# Drosophila melanogaster Bifunctional methylenetetrahydrofolate dehydrogenase/cyclohydrolase, mitochondrial (Nmdmc)

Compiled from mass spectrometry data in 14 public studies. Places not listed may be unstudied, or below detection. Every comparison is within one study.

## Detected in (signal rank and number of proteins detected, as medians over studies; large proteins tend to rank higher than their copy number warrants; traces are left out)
* testis — no. 340 of 5700 (1 study)
* S2R+ cells — no. 810 of 4200 (1 study)
* prepupa — no. 1100 of 6900 (1 study)
* whole body — no. 1400 of 4900 (2 studies, 1200 to 1600)
* head — no. 1400 of 4600 (4 studies, 360 to 1500)
* preblastoderm embryo extract — no. 1100 of 2500 (1 study)
* larva — no. 1900 of 5100 (2 studies, 1800 to 2000)

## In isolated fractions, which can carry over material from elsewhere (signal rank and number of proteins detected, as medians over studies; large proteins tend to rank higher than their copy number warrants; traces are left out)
* L2-4 cells, cytoplasm — no. 340 of 3300 (1 study)
* L2-4 cells, membranes — no. 610 of 3900 (1 study)
* L2-4 cells, soluble nuclear extract — no. 710 of 3800 (1 study)
* brain, mitochondria — no. 580 of 2000 (1 study)
* L2-4 cells, chromatin — no. 760 of 3400 (1 study)

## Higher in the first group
* P. entomophila infection (6 h) vs uninfected [dissected guts of adult male Drosophila melanogaster]: 1.5x (n=5)
* P. entomophila infection (16 h) vs uninfected [dissected guts of adult male Drosophila melanogaster]: 1.8x (n=5)
* P. entomophila infection (16 h) vs uninfected [dissected guts of adult female Drosophila melanogaster]: 2.4x (n=5)

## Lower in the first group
* Lsp2 knockdown vs control [Drosophila melanogaster prepupae]: 1.6x (n=6)

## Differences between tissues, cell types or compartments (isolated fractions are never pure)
* jump muscle vs flight muscle [Drosophila melanogaster]: 2.1x lower (n=2)